== Zymomonas mobilis ZMO0611 (Flagellar hook protein FlgE) ==

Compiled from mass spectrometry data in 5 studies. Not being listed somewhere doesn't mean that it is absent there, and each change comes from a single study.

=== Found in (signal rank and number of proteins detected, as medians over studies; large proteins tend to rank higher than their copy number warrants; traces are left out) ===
cultured cells | rank 130 of 1500 (5 studies, 66 to 200)

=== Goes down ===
Zymomonas mobilis ZM4 cultures grown anaerobically | 100% hydrolysate vs minimal medium | 1.6x (n=3)
Zymomonas mobilis ZM4 cultures grown anaerobically | 0.15 M isobutanol vs untreated minimal medium | 4.2x (n=4)